# Amino acids and biogenic amines in human serum before aspirin intake

Serum was prepared from blood of healthy adult volunteers that was allowed to clot before centrifugation. The samples were taken at baseline, before a week of daily acetylsalicylic acid (aspirin). Amino acids and biogenic amines were quantified in positive ion mode after derivatization.

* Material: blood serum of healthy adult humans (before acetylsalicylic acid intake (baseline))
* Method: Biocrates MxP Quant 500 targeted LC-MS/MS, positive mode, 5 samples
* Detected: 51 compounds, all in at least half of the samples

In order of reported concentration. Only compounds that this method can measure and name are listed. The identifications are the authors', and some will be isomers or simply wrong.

* Glutamine
* Alanine
* Glycine
* Valine
* Proline
* Lysine
* Leucine
* Serine
* Threonine
* Cysteine
* Taurine
* Arginine
* Histidine
* Isoleucine
* Ornithine
* Tryptophan
* Creatinine
* Phenylalanine
* Asparagine
* Tyrosine
* Glutamic acid
* Methionine
* Citrulline
* Betaine
* Homocysteine
* 2-Aminobutyric acid
* trans-4-Hydroxyproline
* Aspartic acid
* Choline
* 1-Methylhistidine
* Hypoxanthine
* Homoarginine
* 3-Methylhistidine
* Hippuric acid
* beta-Alanine
* Kynurenine
* Indole-3-acetic acid
* TMAO
* Sarcosine
* Prolinebetaine
* Indole-3-propionic acid
* Tryptophan betaine
* 2-Aminoadipic acid
* Xanthine
* Serotonin
* Methionine sulfoxide
* SDMA
* ADMA
* Cortisol
* GABA
* Putrescine

Glutamine, alanine and glycine lead the list, as in plasma. Serotonin and hypoxanthine rank somewhat higher here than in the plasma baseline. This fits their release from platelets and other blood cells while the blood clots.